## Ubp1, Upstream binding protein 1, Rattus norvegicus

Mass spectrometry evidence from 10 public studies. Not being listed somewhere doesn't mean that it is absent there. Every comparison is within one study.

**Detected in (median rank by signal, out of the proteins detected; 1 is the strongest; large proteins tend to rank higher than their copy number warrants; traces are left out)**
• cultured neuronal cells; #3300 of 6300 (1 study)
• frontal cortex; #3600 of 6700 (1 study)
• primitive heart tube; #3800 of 7100 (1 study)
• heart primordium; #3800 of 7200 (1 study)
• INS-1E cells; #4600 of 10000 (1 study)
• kidney tubules; #3900 of 5900 (1 study)
• bone marrow mesenchymal stromal cells; #4500 of 7300 (1 study)
• neurointermediate lobe of pituitary; #4500 of 7000 (1 study)
• hippocampus; #5000 of 8500 (2 studies, 4000 to 6100)

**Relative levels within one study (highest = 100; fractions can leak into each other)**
• fractions of INS-1E cells: nucleus 100, membranes 67, whole 55, cytoplasm 39

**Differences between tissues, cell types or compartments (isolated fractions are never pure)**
• cytoplasm vs total lysate, in Rattus norvegicus INS-1E cells: 1.8x lower (n=3)
• nucleus vs total lysate, in Rattus norvegicus INS-1E cells: 1.7x higher (n=3)

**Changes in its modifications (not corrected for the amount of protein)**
• S51 and/or S54 phosphorylation (D4A030): berberine vs untreated, in differentiated rat L6 myotubes: 4x higher (n=4)
• S51 and/or S54 phosphorylation (D4A030): DNP vs untreated, in differentiated rat L6 myotubes: 5.8x higher (n=4)
• S51 and/or S54 phosphorylation (D4A030): aripiprazole vs untreated, in differentiated rat L6 myotubes: quantified only in aripiprazole (n=4)